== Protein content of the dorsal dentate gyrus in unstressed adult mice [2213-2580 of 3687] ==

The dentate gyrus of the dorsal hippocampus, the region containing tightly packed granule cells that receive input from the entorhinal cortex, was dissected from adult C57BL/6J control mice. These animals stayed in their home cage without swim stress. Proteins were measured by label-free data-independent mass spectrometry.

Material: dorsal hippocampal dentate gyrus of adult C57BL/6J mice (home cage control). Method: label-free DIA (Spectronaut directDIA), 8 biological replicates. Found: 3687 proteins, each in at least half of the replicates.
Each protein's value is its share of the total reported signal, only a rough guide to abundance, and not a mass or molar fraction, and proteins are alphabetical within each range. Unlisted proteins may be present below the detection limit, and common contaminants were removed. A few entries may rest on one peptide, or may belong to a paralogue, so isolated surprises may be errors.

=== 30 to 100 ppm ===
{"Gene": "Abcf2", "Name": "ATP-binding cassette sub-family F member 2"}
{"Gene": "Acbd3", "Name": "Golgi resident protein GCP60"}
{"Gene": "Acin1", "Name": "Apoptotic chromatin condensation inducer in the nucleus"}
{"Gene": "Acp6", "Name": "Lysophosphatidic acid phosphatase type 6"}
{"Gene": "Adsl", "Name": "Adenylosuccinate lyase"}
{"Gene": "Ago2", "Name": "Protein argonaute-2"}
{"Gene": "Agpat5", "Name": "1-acyl-sn-glycerol-3-phosphate acyltransferase epsilon"}
{"Gene": "Akt1s1", "Name": "Proline-rich AKT1 substrate 1"}
{"Gene": "Anxa2", "Name": "Annexin A2"}
{"Gene": "Apeh", "Name": "Acylamino-acid-releasing enzyme"}
{"Gene": "Apool", "Name": "MICOS complex subunit Mic27"}
{"Gene": "Arhgap35", "Name": "Rho GTPase-activating protein 35"}
{"Gene": "Arl6", "Name": "ADP-ribosylation factor-like protein 6"}
{"Gene": "Armt1", "Name": "Damage-control phosphatase ARMT1"}
{"Gene": "Asap1", "Name": "Arf-GAP with SH3 domain, ANK repeat and PH domain-containing protein 1"}
{"Gene": "Avl9", "Name": "Late secretory pathway protein AVL9 homolog"}
{"Gene": "Bag5", "Name": "BAG family molecular chaperone regulator 5"}
{"Gene": "Banf1", "Name": "Barrier-to-autointegration factor"}
{"Gene": "Bcat2", "Name": "Branched-chain-amino-acid aminotransferase, mitochondrial"}
{"Gene": "Bckdhb", "Name": "2-oxoisovalerate dehydrogenase subunit beta, mitochondrial"}
{"Gene": "Bola2", "Name": "BolA-like protein 2"}
{"Gene": "Btbd17", "Name": "BTB/POZ domain-containing protein 17"}
{"Gene": "Cacng2", "Name": "Voltage-dependent calcium channel gamma-2 subunit"}
{"Gene": "Camkk2", "Name": "Calcium/calmodulin-dependent protein kinase kinase 2"}
{"Gene": "Cd38", "Name": "ADP-ribosyl cyclase/cyclic ADP-ribose hydrolase 1"}
{"Gene": "Cd9", "Name": "CD9 antigen"}
{"Gene": "Cep170b", "Name": "Centrosomal protein of 170 kDa protein B"}
{"Gene": "Cers1", "Name": "Ceramide synthase 1"}
{"Gene": "Cfap418", "Name": "Cilia- and flagella-associated protein 418"}
{"Gene": "Chmp6", "Name": "Charged multivesicular body protein 6"}
{"Gene": "Cisd2", "Name": "CDGSH iron-sulfur domain-containing protein 2"}
{"Gene": "Clip1", "Name": "CAP-Gly domain-containing linker protein 1"}
{"Gene": "Clptm1", "Name": "Putative lipid scramblase CLPTM1"}
{"Gene": "Cntfr", "Name": "Ciliary neurotrophic factor receptor subunit alpha"}
{"Gene": "Comt", "Name": "Catechol O-methyltransferase"}
{"Gene": "Copb1", "Name": "Coatomer subunit beta"}
{"Gene": "Creld1", "Name": "Protein disulfide isomerase Creld1"}
{"Gene": "Cstf3", "Name": "Cleavage stimulation factor subunit 3"}
{"Gene": "Cyth2", "Name": "Cytohesin-2"}
{"Gene": "Czib", "Name": "CXXC motif containing zinc binding protein"}
{"Gene": "Dctn6", "Name": "Dynactin subunit 6"}
{"Gene": "Dcun1d1", "Name": "DCN1-like protein 1"}
{"Gene": "Ddx46", "Name": "Probable ATP-dependent RNA helicase DDX46"}
{"Gene": "Dmd", "Name": "Dystrophin"}
{"Gene": "Dmwd", "Name": "Dystrophia myotonica WD repeat-containing protein"}
{"Gene": "Dnajb1", "Name": "DnaJ homolog subfamily B member 1"}
{"Gene": "Dnajb4", "Name": "DnaJ homolog subfamily B member 4"}
{"Gene": "Dock10", "Name": "Dedicator of cytokinesis protein 10"}
{"Gene": "Drg1", "Name": "Developmentally-regulated GTP-binding protein 1"}
{"Gene": "Efr3a", "Name": "Protein EFR3 homolog A"}
{"Gene": "Eif2s2", "Name": "Eukaryotic translation initiation factor 2 subunit 2"}
{"Gene": "Eif3l", "Name": "Eukaryotic translation initiation factor 3 subunit L"}
{"Gene": "Eif4g3", "Name": "Eukaryotic translation initiation factor 4 gamma 3"}
{"Gene": "Elp1", "Name": "Elongator complex protein 1"}
{"Gene": "Emd", "Name": "Emerin"}
{"Gene": "Endog", "Name": "Endonuclease G, mitochondrial"}
{"Gene": "Faf2", "Name": "FAS-associated factor 2"}
{"Gene": "Fam177a1", "Name": "Protein FAM177A1"}
{"Gene": "Fbxo22", "Name": "F-box only protein 22"}
{"Gene": "Fcsk", "Name": "L-fucose kinase"}
{"Gene": "Fkbp5", "Name": "Peptidyl-prolyl cis-trans isomerase FKBP5"}
{"Gene": "Gbe1", "Name": "1,4-alpha-glucan-branching enzyme"}
{"Gene": "Gfod1", "Name": "Glucose-fructose oxidoreductase domain-containing protein 1"}
{"Gene": "Gga3", "Name": "ADP-ribosylation factor-binding protein GGA3"}
{"Gene": "Gmds", "Name": "GDP-mannose 4,6 dehydratase"}
{"Gene": "Gnpda1", "Name": "Glucosamine-6-phosphate deaminase 1"}
{"Gene": "Golt1b", "Name": "Vesicle transport protein GOT1B"}
{"Gene": "Gpc4", "Name": "Glypican-4"}
{"Gene": "Gpcpd1", "Name": "Glycerophosphocholine phosphodiesterase GPCPD1"}
{"Gene": "Gpt", "Name": "Alanine aminotransferase 1"}
{"Gene": "Grip1", "Name": "Glutamate receptor-interacting protein 1"}
{"Gene": "Hccs", "Name": "Holocytochrome c-type synthase"}
{"Gene": "Hdac11", "Name": "Histone deacetylase 11"}
{"Gene": "Hdgfl3", "Name": "Hepatoma-derived growth factor-related protein 3"}
{"Gene": "Hint3", "Name": "Adenosine 5'-monophosphoramidase HINT3"}
{"Gene": "Idi1", "Name": "Isopentenyl-diphosphate Delta-isomerase 1"}
{"Gene": "Inpp5j", "Name": "Phosphatidylinositol 4,5-bisphosphate 5-phosphatase A"}
{"Gene": "Ipo4", "Name": "Importin-4"}
{"Gene": "Iscu", "Name": "Iron-sulfur cluster assembly enzyme ISCU"}
{"Gene": "Itm2b", "Name": "Integral membrane protein 2B"}
{"Gene": "Itm2c", "Name": "Integral membrane protein 2C"}
{"Gene": "Kcna4", "Name": "Potassium voltage-gated channel subfamily A member 4"}
{"Gene": "Kcnab1", "Name": "Voltage-gated potassium channel subunit beta-1"}
{"Gene": "Kcnc1", "Name": "Voltage-gated potassium channel KCNC1"}
{"Gene": "Kifap3", "Name": "Kinesin-associated protein 3"}
{"Gene": "Lamtor1", "Name": "Ragulator complex protein LAMTOR1"}
{"Gene": "Lrrc8a", "Name": "Volume-regulated anion channel subunit LRRC8A"}
{"Gene": "Lrrtm1", "Name": "Leucine-rich repeat transmembrane neuronal protein 1"}
{"Gene": "Lysmd1", "Name": "LysM and putative peptidoglycan-binding domain-containing protein 1"}
{"Gene": "Lzic", "Name": "Protein LZIC"}
{"Gene": "Lztfl1", "Name": "Leucine zipper transcription factor-like protein 1"}
{"Gene": "Magi2", "Name": "Membrane-associated guanylate kinase, WW and PDZ domain-containing protein 2"}
{"Gene": "Map2k6", "Name": "Dual specificity mitogen-activated protein kinase kinase 6"}
{"Gene": "Mapk10", "Name": "Mitogen-activated protein kinase 10"}
{"Gene": "Mapk9", "Name": "Mitogen-activated protein kinase 9"}
{"Gene": "Me2", "Name": "NAD-dependent malic enzyme, mitochondrial"}
{"Gene": "Mmab", "Name": "Corrinoid adenosyltransferase MMAB"}
{"Gene": "Myh14", "Name": "Myosin-14"}
{"Gene": "Ncoa5", "Name": "Nuclear receptor coactivator 5"}
{"Gene": "Ndufaf3", "Name": "NADH dehydrogenase [ubiquinone] 1 alpha subcomplex assembly factor 3"}
{"Gene": "Ndufs6", "Name": "NADH dehydrogenase [ubiquinone] iron-sulfur protein 6, mitochondrial"}
{"Gene": "Nell2", "Name": "Protein kinase C-binding protein NELL2"}
{"Gene": "Neo1", "Name": "Neogenin"}
{"Gene": "Nisch", "Name": "Nischarin"}
{"Gene": "Nmt2", "Name": "Glycylpeptide N-tetradecanoyltransferase 2"}
{"Gene": "Npc2", "Name": "NPC intracellular cholesterol transporter 2"}
{"Gene": "Nt5c2", "Name": "Cytosolic purine 5'-nucleotidase"}
{"Gene": "Nudcd3", "Name": "NudC domain-containing protein 3"}
{"Gene": "Pde6d", "Name": "Retinal rod rhodopsin-sensitive cGMP 3',5'-cyclic phosphodiesterase subunit delta"}
{"Gene": "Pdpr", "Name": "Pyruvate dehydrogenase phosphatase regulatory subunit, mitochondrial"}
{"Gene": "Pdxdc1", "Name": "Pyridoxal-dependent decarboxylase domain-containing protein 1"}
{"Gene": "Picalm", "Name": "Phosphatidylinositol-binding clathrin assembly protein"}
{"Gene": "Pik3c3", "Name": "Phosphatidylinositol 3-kinase catalytic subunit type 3"}
{"Gene": "Pin1", "Name": "Peptidyl-prolyl cis-trans isomerase NIMA-interacting 1"}
{"Gene": "Pitrm1", "Name": "Presequence protease, mitochondrial"}
{"Gene": "Ppm1b", "Name": "Protein phosphatase 1B"}
{"Gene": "Ppp2r5a", "Name": "Serine/threonine-protein phosphatase 2A 56 kDa regulatory subunit alpha isoform"}
{"Gene": "Prmt8", "Name": "Protein arginine N-methyltransferase 8"}
{"Gene": "Psme3", "Name": "Proteasome activator complex subunit 3"}
{"Gene": "Ptk2", "Name": "Focal adhesion kinase 1"}
{"Gene": "Ptpn23", "Name": "Tyrosine-protein phosphatase non-receptor type 23"}
{"Gene": "Ptpre", "Name": "Receptor-type tyrosine-protein phosphatase epsilon"}
{"Gene": "Rab15", "Name": "Ras-related protein Rab-15"}
{"Gene": "Rab30", "Name": "Ras-related protein Rab-30"}
{"Gene": "Rabep1", "Name": "Rab GTPase-binding effector protein 1"}
{"Gene": "Rabl6", "Name": "Rab-like protein 6"}
{"Gene": "Rasgrp1", "Name": "RAS guanyl-releasing protein 1"}
{"Gene": "Reep1", "Name": "Receptor expression-enhancing protein 1"}
{"Gene": "RtcA", "Name": "RNA 3'-terminal phosphate cyclase"}
{"Gene": "Sarm1", "Name": "NAD(+) hydrolase SARM1"}
{"Gene": "Sdcbp", "Name": "Syntenin-1"}
{"Gene": "Septin4", "Name": "Septin-4"}
{"Gene": "Slc39a10", "Name": "Zinc transporter ZIP10"}
{"Gene": "Smu1", "Name": "WD40 repeat-containing protein SMU1"}
{"Gene": "Smyd5", "Name": "Protein-lysine N-trimethyltransferase SMYD5"}
{"Gene": "Snrpa1", "Name": "U2 small nuclear ribonucleoprotein A'"}
{"Gene": "Srp68", "Name": "Signal recognition particle subunit SRP68"}
{"Gene": "Srsf4", "Name": "Serine/arginine-rich splicing factor 4"}
{"Gene": "Srsf5", "Name": "Serine/arginine-rich splicing factor 5"}
{"Gene": "Stim2", "Name": "Stromal interaction molecule 2"}
{"Gene": "Stt3b", "Name": "Dolichyl-diphosphooligosaccharide--protein glycosyltransferase subunit STT3B"}
{"Gene": "Suclg2", "Name": "Succinate--CoA ligase [GDP-forming] subunit beta, mitochondrial"}
{"Gene": "Svop", "Name": "Synaptic vesicle 2-related protein"}
{"Gene": "Syne1", "Name": "Nesprin-1"}
{"Gene": "Syt2", "Name": "Synaptotagmin-2"}
{"Gene": "Tbcel", "Name": "Tubulin-specific chaperone cofactor E-like protein"}
{"Gene": "Thbs4", "Name": "Thrombospondin-4"}
{"Gene": "Tmco1", "Name": "Calcium load-activated calcium channel"}
{"Gene": "Tmed2", "Name": "Transmembrane emp24 domain-containing protein 2"}
{"Gene": "Tnc", "Name": "Tenascin"}
{"Gene": "Tomm40l", "Name": "Mitochondrial import receptor subunit TOM40B"}
{"Gene": "Trappc9", "Name": "Trafficking protein particle complex subunit 9"}
{"Gene": "Trim32", "Name": "E3 ubiquitin-protein ligase TRIM32"}
{"Gene": "Trnt1", "Name": "CCA tRNA nucleotidyltransferase 1, mitochondrial"}
{"Gene": "Trp53i11", "Name": "Tumor protein p53-inducible protein 11"}
{"Gene": "Tsc2", "Name": "Tuberin"}
{"Gene": "Ttc1", "Name": "Tetratricopeptide repeat protein 1"}
{"Gene": "Ttc9b", "Name": "Tetratricopeptide repeat protein 9B"}
{"Gene": "Ubap2l", "Name": "Ubiquitin-associated protein 2-like"}
{"Gene": "Ube2z", "Name": "Ubiquitin-conjugating enzyme E2 Z"}
{"Gene": "Vat1l", "Name": "Synaptic vesicle membrane protein VAT-1 homolog-like"}
{"Gene": "Vps16", "Name": "Vacuolar protein sorting-associated protein 16 homolog"}
{"Gene": "Vps52", "Name": "Vacuolar protein sorting-associated protein 52 homolog"}
{"Gene": "Vta1", "Name": "Vacuolar protein sorting-associated protein VTA1 homolog"}
{"Gene": "Wipi2", "Name": "WD repeat domain phosphoinositide-interacting protein 2"}
{"Gene": "Zranb2", "Name": "Zinc finger Ran-binding domain-containing protein 2"}

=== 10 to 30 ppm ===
{"Gene": "Aarsd1", "Name": "Alanyl-tRNA editing protein Aarsd1"}
{"Gene": "Abraxas2", "Name": "BRISC complex subunit Abraxas 2"}
{"Gene": "Acadsb", "Name": "Short/branched chain specific acyl-CoA dehydrogenase, mitochondrial"}
{"Gene": "Acsf3", "Name": "Malonate--CoA ligase ACSF3, mitochondrial"}
{"Gene": "Actl6b", "Name": "Actin-like protein 6B"}
{"Gene": "Adam11", "Name": "Disintegrin and metalloproteinase domain-containing protein 11"}
{"Gene": "Adgrb3", "Name": "Adhesion G protein-coupled receptor B3"}
{"Gene": "Adissp", "Name": "Adipose-secreted signaling protein"}
{"Gene": "Adss1", "Name": "Adenylosuccinate synthetase isozyme 1"}
{"Gene": "Agpat4", "Name": "1-acyl-sn-glycerol-3-phosphate acyltransferase delta"}
{"Gene": "Aimp2", "Name": "Aminoacyl tRNA synthase complex-interacting multifunctional protein 2"}
{"Gene": "Aip", "Name": "AH receptor-interacting protein"}
{"Gene": "Akt3", "Name": "RAC-gamma serine/threonine-protein kinase"}
{"Gene": "Aldh18a1", "Name": "Delta-1-pyrroline-5-carboxylate synthase"}
{"Gene": "Apba2", "Name": "Amyloid-beta A4 precursor protein-binding family A member 2"}
{"Gene": "Arhgap32", "Name": "Rho GTPase-activating protein 32"}
{"Gene": "Arhgef6", "Name": "Rho guanine nucleotide exchange factor 6"}
{"Gene": "Arih1", "Name": "E3 ubiquitin-protein ligase ARIH1"}
{"Gene": "Arl1", "Name": "ADP-ribosylation factor-like protein 1"}
{"Gene": "Arl15", "Name": "ADP-ribosylation factor-like protein 15"}
{"Gene": "Arl8a", "Name": "ADP-ribosylation factor-like protein 8A"}
{"Gene": "Armc1", "Name": "Armadillo repeat-containing protein 1"}
{"Gene": "Ate1", "Name": "Arginyl-tRNA--protein transferase 1"}
{"Gene": "Atl2", "Name": "Atlastin-2"}
{"Gene": "Atp2c1", "Name": "Calcium-transporting ATPase type 2C member 1"}
{"Gene": "Atp6ap1", "Name": "V-type proton ATPase subunit S1"}
{"Gene": "Atp6ap2", "Name": "Renin receptor"}
{"Gene": "Atxn2l", "Name": "Ataxin-2-like protein"}
{"Gene": "Bclaf1", "Name": "Bcl-2-associated transcription factor 1"}
{"Gene": "Brinp1", "Name": "BMP/retinoic acid-inducible neural-specific protein 1"}
{"Gene": "Cacna1a", "Name": "Voltage-dependent P/Q-type calcium channel subunit alpha-1A"}
{"Gene": "Cacnb3", "Name": "Voltage-dependent L-type calcium channel subunit beta-3"}
{"Gene": "Cadps2", "Name": "Calcium-dependent secretion activator 2"}
{"Gene": "Capn1", "Name": "Calpain-1 catalytic subunit"}
{"Gene": "Carm1", "Name": "Histone-arginine methyltransferase CARM1"}
{"Gene": "Cdc42se2", "Name": "CDC42 small effector protein 2"}
{"Gene": "Cdh11", "Name": "Cadherin-11"}
{"Gene": "Chmp1a", "Name": "Charged multivesicular body protein 1a"}
{"Gene": "Chmp7", "Name": "Charged multivesicular body protein 7"}
{"Gene": "Ciapin1", "Name": "Anamorsin"}
{"Gene": "Ckap4", "Name": "Cytoskeleton-associated protein 4"}
{"Gene": "Clint1", "Name": "Clathrin interactor 1"}
{"Gene": "Clvs2", "Name": "Clavesin-2"}
{"Gene": "Cope", "Name": "Coatomer subunit epsilon"}
{"Gene": "Cstb", "Name": "Cystatin-B"}
{"Gene": "Ctnnbl1", "Name": "Beta-catenin-like protein 1"}
{"Gene": "Cx3cl1", "Name": "Fractalkine"}
{"Gene": "Daam1", "Name": "Disheveled-associated activator of morphogenesis 1"}
{"Gene": "Dap3", "Name": "Small ribosomal subunit protein mS29"}
{"Gene": "Dcun1d3", "Name": "DCN1-like protein 3"}
{"Gene": "Ddx19a", "Name": "ATP-dependent RNA helicase DDX19A"}
{"Gene": "Ddx42", "Name": "ATP-dependent RNA helicase DDX42"}
{"Gene": "Dhrs7b", "Name": "Dehydrogenase/reductase SDR family member 7B"}
{"Gene": "Dnm2", "Name": "Dynamin-2"}
{"Gene": "Drap1", "Name": "Dr1-associated corepressor"}
{"Gene": "Dtymk", "Name": "Thymidylate kinase"}
{"Gene": "Dync1i2", "Name": "Cytoplasmic dynein 1 intermediate chain 2"}
{"Gene": "Ech1", "Name": "Delta(3,5)-Delta(2,4)-dienoyl-CoA isomerase, mitochondrial"}
{"Gene": "Eif3m", "Name": "Eukaryotic translation initiation factor 3 subunit M"}
{"Gene": "Eif4g1", "Name": "Eukaryotic translation initiation factor 4 gamma 1"}
{"Gene": "Emc8", "Name": "ER membrane protein complex subunit 8"}
{"Gene": "Enah", "Name": "Protein enabled homolog"}
{"Gene": "Exoc6b", "Name": "Exocyst complex component 6B"}
{"Gene": "F8a1", "Name": "40-kDa huntingtin-associated protein"}
{"Gene": "Fabp7", "Name": "Fatty acid-binding protein, brain"}
{"Gene": "FAM120A", "Name": "Constitutive coactivator of PPAR-gamma-like protein 1"}
{"Gene": "Fam131b", "Name": "Protein FAM131B"}
{"Gene": "Flii", "Name": "Protein flightless-1 homolog"}
{"Gene": "Fmn2", "Name": "Formin-2"}
{"Gene": "Fmnl1", "Name": "Formin-like protein 1"}
{"Gene": "Gabrb1", "Name": "Gamma-aminobutyric acid receptor subunit beta-1"}
{"Gene": "Galk1", "Name": "Galactokinase"}
{"Gene": "Gamt", "Name": "Guanidinoacetate N-methyltransferase"}
{"Gene": "Gclm", "Name": "Glutamate--cysteine ligase regulatory subunit"}
{"Gene": "Gde1", "Name": "Glycerophosphodiester phosphodiesterase 1"}
{"Gene": "Gipc1", "Name": "PDZ domain-containing protein GIPC1"}
{"Gene": "Gldc", "Name": "Glycine dehydrogenase (decarboxylating), mitochondrial"}
{"Gene": "Gnpda2", "Name": "Glucosamine-6-phosphate deaminase 2"}
{"Gene": "Gpr37", "Name": "Prosaposin receptor GPR37"}
{"Gene": "Grcc10", "Name": "Protein C10"}
{"Gene": "Hdhd3", "Name": "Haloacid dehalogenase-like hydrolase domain-containing protein 3"}
{"Gene": "Hdlbp", "Name": "Vigilin"}
{"Gene": "Hid1", "Name": "Protein HID1"}
{"Gene": "Hpx", "Name": "Hemopexin"}
{"Gene": "Hsd17b11", "Name": "Estradiol 17-beta-dehydrogenase 11"}
{"Gene": "Htra1", "Name": "Serine protease HTRA1"}
{"Gene": "Ilk", "Name": "Scaffold protein ILK"}
{"Gene": "Ipo9", "Name": "Importin-9"}
{"Gene": "Itgb1", "Name": "Integrin beta-1"}
{"Gene": "Kcna2", "Name": "Potassium voltage-gated channel subfamily A member 2"}
{"Gene": "Kcnc3", "Name": "Voltage-gated potassium channel KCNC3"}
{"Gene": "Kcnj10", "Name": "ATP-sensitive inward rectifier potassium channel 10"}
{"Gene": "Lnpk", "Name": "Endoplasmic reticulum junction formation protein lunapark"}
{"Gene": "Lpcat4", "Name": "Lysophospholipid acyltransferase LPCAT4"}
{"Gene": "Lsm2", "Name": "U6 snRNA-associated Sm-like protein LSm2"}
{"Gene": "Maip1", "Name": "m-AAA protease-interacting protein 1, mitochondrial"}
{"Gene": "Manf", "Name": "Mesencephalic astrocyte-derived neurotrophic factor"}
{"Gene": "Marchf5", "Name": "E3 ubiquitin-protein ligase MARCHF5"}
{"Gene": "Mark1", "Name": "Serine/threonine-protein kinase MARK1"}
{"Gene": "Mast3", "Name": "Microtubule-associated serine/threonine-protein kinase 3"}
{"Gene": "Mboat7", "Name": "Membrane-bound acylglycerophosphatidylinositol O-acyltransferase MBOAT7"}
{"Gene": "Mcts1", "Name": "Malignant T-cell-amplified sequence 1"}
{"Gene": "Mesd", "Name": "LRP chaperone MESD"}
{"Gene": "Mical3", "Name": "[F-actin]-monooxygenase MICAL3"}
{"Gene": "Mix23", "Name": "Protein MIX23"}
{"Gene": "Mlc1", "Name": "Membrane protein MLC1"}
{"Gene": "Mon2", "Name": "Protein MON2 homolog"}
{"Gene": "Mrps23", "Name": "Small ribosomal subunit protein mS23"}
{"Gene": "Mrps5", "Name": "Small ribosomal subunit protein uS5m"}
{"Gene": "Mtap", "Name": "S-methyl-5'-thioadenosine phosphorylase"}
{"Gene": "Mtmr9", "Name": "Myotubularin-related protein 9"}
{"Gene": "Mtss2", "Name": "Protein MTSS 2"}
{"Gene": "Naa50", "Name": "N-alpha-acetyltransferase 50"}
{"Gene": "Ncln", "Name": "BOS complex subunit NCLN"}
{"Gene": "Ndufaf2", "Name": "NADH dehydrogenase [ubiquinone] 1 alpha subcomplex assembly factor 2"}
{"Gene": "Ndufaf4", "Name": "NADH dehydrogenase [ubiquinone] 1 alpha subcomplex assembly factor 4"}
{"Gene": "Ngef", "Name": "Ephexin-1"}
{"Gene": "Nlrx1", "Name": "NLR family member X1"}
{"Gene": "Nmral1", "Name": "NmrA-like family domain-containing protein 1"}
{"Gene": "Nop58", "Name": "Nucleolar protein 58"}
{"Gene": "Nrbp1", "Name": "Nuclear receptor-binding protein"}
{"Gene": "Nudt16", "Name": "U8 snoRNA-decapping enzyme"}
{"Gene": "Osbpl6", "Name": "Oxysterol-binding protein-related protein 6"}
{"Gene": "Oscp1", "Name": "Protein OSCP1"}
{"Gene": "Pcbp3", "Name": "Poly(rC)-binding protein 3"}
{"Gene": "Pde12", "Name": "2',5'-phosphodiesterase 12"}
{"Gene": "Pde4d", "Name": "3',5'-cyclic-AMP phosphodiesterase 4D"}
{"Gene": "Pdp1", "Name": "[Pyruvate dehydrogenase [acetyl-transferring]]-phosphatase 1, mitochondrial"}
{"Gene": "Plch2", "Name": "1-phosphatidylinositol 4,5-bisphosphate phosphodiesterase eta-2"}
{"Gene": "Plxnb1", "Name": "Plexin-B1"}
{"Gene": "Ppih", "Name": "Peptidyl-prolyl cis-trans isomerase H"}
{"Gene": "Ppp1r1a", "Name": "Protein phosphatase 1 regulatory subunit 1A"}
{"Gene": "Ppp1r21", "Name": "Protein phosphatase 1 regulatory subunit 21"}
{"Gene": "Ppp2r2c", "Name": "Serine/threonine-protein phosphatase 2A 55 kDa regulatory subunit B gamma isoform"}
{"Gene": "Ppp6r3", "Name": "Serine/threonine-protein phosphatase 6 regulatory subunit 3"}
{"Gene": "Prickle2", "Name": "Prickle-like protein 2"}
{"Gene": "Prkaa2", "Name": "5'-AMP-activated protein kinase catalytic subunit alpha-2"}
{"Gene": "Psmf1", "Name": "Proteasome inhibitor PI31 subunit"}
{"Gene": "Ptprg", "Name": "Receptor-type tyrosine-protein phosphatase gamma"}
{"Gene": "Purg", "Name": "Purine-rich element-binding protein gamma"}
{"Gene": "Q91V76", "Name": "Ester hydrolase C11orf54 homolog"}
{"Gene": "Rab27b", "Name": "Ras-related protein Rab-27B"}
{"Gene": "Rab4a", "Name": "Ras-related protein Rab-4A"}
{"Gene": "Rab8a", "Name": "Ras-related protein Rab-8A"}
{"Gene": "Rasa3", "Name": "Ras GTPase-activating protein 3"}
{"Gene": "Rbm25", "Name": "RNA-binding protein 25"}
{"Gene": "Rcn2", "Name": "Reticulocalbin-2"}
{"Gene": "Reep2", "Name": "Receptor expression-enhancing protein 2"}
{"Gene": "Retreg3", "Name": "Reticulophagy regulator 3"}
{"Gene": "Rilpl1", "Name": "RILP-like protein 1"}
{"Gene": "Rmnd1", "Name": "Required for meiotic nuclear division protein 1 homolog"}
{"Gene": "Robo2", "Name": "Roundabout homolog 2"}
{"Gene": "Rpl22l1", "Name": "Ribosomal protein eL22-like 1"}
{"Gene": "Sbds", "Name": "Ribosome maturation protein SBDS"}
{"Gene": "Scfd1", "Name": "Sec1 family domain-containing protein 1"}
{"Gene": "Scyl2", "Name": "SCY1-like protein 2"}
{"Gene": "Sec23ip", "Name": "SEC23-interacting protein"}
{"Gene": "Selenbp1", "Name": "Methanethiol oxidase"}
{"Gene": "Sf3a1", "Name": "Splicing factor 3A subunit 1"}
{"Gene": "Sh2b1", "Name": "SH2B adapter protein 1"}
{"Gene": "Sh2d5", "Name": "SH2 domain-containing protein 5"}
{"Gene": "Shroom2", "Name": "Protein Shroom2"}
{"Gene": "Sipa1l1", "Name": "Signal-induced proliferation-associated 1-like protein 1"}
{"Gene": "Sipa1l3", "Name": "Signal-induced proliferation-associated 1-like protein 3"}
{"Gene": "Slc25a10", "Name": "Mitochondrial dicarboxylate carrier"}
{"Gene": "Slc39a12", "Name": "Zinc transporter ZIP12"}
{"Gene": "Slc7a11", "Name": "Cystine/glutamate transporter"}
{"Gene": "Smarce1", "Name": "SWI/SNF-related matrix-associated actin-dependent regulator of chromatin subfamily E member 1"}
{"Gene": "Snx6", "Name": "Sorting nexin-6"}
{"Gene": "Sparcl1", "Name": "SPARC-like protein 1"}
{"Gene": "Srp54", "Name": "Signal recognition particle subunit SRP54"}
{"Gene": "Ssbp1", "Name": "Single-stranded DNA-binding protein, mitochondrial"}
{"Gene": "Stt3a", "Name": "Dolichyl-diphosphooligosaccharide--protein glycosyltransferase subunit STT3A"}
{"Gene": "Supv3l1", "Name": "ATP-dependent RNA helicase SUPV3L1, mitochondrial"}
{"Gene": "Syn3", "Name": "Synapsin-3"}
{"Gene": "Tars3", "Name": "Threonine--tRNA ligase 2, cytoplasmic"}
{"Gene": "Tdrkh", "Name": "Tudor and KH domain-containing protein"}
{"Gene": "Thrap3", "Name": "Thyroid hormone receptor-associated protein 3"}
{"Gene": "Tiam1", "Name": "Rho guanine nucleotide exchange factor TIAM1"}
{"Gene": "Timm10", "Name": "Mitochondrial import inner membrane translocase subunit Tim10"}
{"Gene": "Timm8a1", "Name": "Mitochondrial import inner membrane translocase subunit Tim8 A"}
{"Gene": "Tjp1", "Name": "Tight junction protein 1"}
{"Gene": "Tln1", "Name": "Talin-1"}
{"Gene": "Tm9sf3", "Name": "Transmembrane 9 superfamily member 3"}
{"Gene": "Tnfaip8l3", "Name": "Tumor necrosis factor alpha-induced protein 8-like protein 3"}
{"Gene": "Tomm20", "Name": "Mitochondrial import receptor subunit TOM20 homolog"}
{"Gene": "Tspan2", "Name": "Tetraspanin-2"}
{"Gene": "Tspan9", "Name": "Tetraspanin-9"}
{"Gene": "Ttr", "Name": "Transthyretin"}
{"Gene": "Txndc17", "Name": "Thioredoxin domain-containing protein 17"}
{"Gene": "Txnrd2", "Name": "Thioredoxin reductase 2, mitochondrial"}
{"Gene": "Ubqln1", "Name": "Ubiquilin-1"}
{"Gene": "Uchl3", "Name": "Ubiquitin carboxyl-terminal hydrolase isozyme L3"}
{"Gene": "Urod", "Name": "Uroporphyrinogen decarboxylase"}
{"Gene": "Vps13a", "Name": "Intermembrane lipid transfer protein VPS13A"}
{"Gene": "Vti1b", "Name": "Vesicle transport through interaction with t-SNAREs homolog 1B"}
{"Gene": "Wdr44", "Name": "WD repeat-containing protein 44"}
{"Gene": "Wdr91", "Name": "WD repeat-containing protein 91"}
{"Gene": "Xkr4", "Name": "XK-related protein 4"}
{"Gene": "Xpo5", "Name": "Exportin-5"}
{"Gene": "Yjefn3", "Name": "YjeF N-terminal domain-containing protein 3"}
{"Gene": "Zyx", "Name": "Zyxin"}